At3g08930, LIMR family protein At3g08930 in Arabidopsis thaliana

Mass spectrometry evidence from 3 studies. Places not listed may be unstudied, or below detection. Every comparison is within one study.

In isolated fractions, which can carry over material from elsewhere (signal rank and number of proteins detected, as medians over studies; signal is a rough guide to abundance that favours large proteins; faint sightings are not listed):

- cultured cells, clathrin-coated vesicles — rank 910 of 3400 (1 study)
- root, plasma membrane — rank 1200 of 4800 (1 study)

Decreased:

- shoots of 14-day-old Arabidopsis thaliana seedlings grown on MS Gelzan plates; proUBQ10::sfGFP-MfnG (OMY-producing) vs wild type: 1.8x (n=3)